Title: HexCer 18:0;O3/23:0

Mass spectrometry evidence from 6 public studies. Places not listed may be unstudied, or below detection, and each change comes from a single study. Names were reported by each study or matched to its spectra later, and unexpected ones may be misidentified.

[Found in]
* left ventricle (Homo sapiens)	2 studies
* A375 cells (Homo sapiens)	1 study
* MIA PaCa-2 cells (Homo sapiens)	1 study
* dorsolateral prefrontal cortex (Homo sapiens)	1 study

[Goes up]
* lauric acid-rich diet vs normal chow, both with vehicle [plasma of female mice with experimental autoimmune encephalomyelitis]: 1.6× (n=9)